## Zea mays ZEAMMB73_Zm00001d032615, Protein TIC110 chloroplastic

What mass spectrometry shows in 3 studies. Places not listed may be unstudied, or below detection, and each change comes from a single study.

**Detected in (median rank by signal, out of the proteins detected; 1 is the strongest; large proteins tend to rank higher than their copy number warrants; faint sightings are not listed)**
- leaf [no. 960 of 1700 (1 study)]
- root [no. 1300 of 2200 (1 study)]

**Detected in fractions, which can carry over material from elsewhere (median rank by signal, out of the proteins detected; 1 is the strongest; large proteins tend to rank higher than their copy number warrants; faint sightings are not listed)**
- leaf, depleted of abundant proteins [no. 610 of 2100 (1 study)]

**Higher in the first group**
- water stress vs well-watered — leaves of drought-sensitive popcorn inbred line L61 (Zea mays var. everta) — 3.6× (n=3)

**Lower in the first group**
- drought (10 days) vs well-watered, in inbred B73 — RuBisCO-depleted leaf extracts of maize inbred B73 — 1.8× (n=3)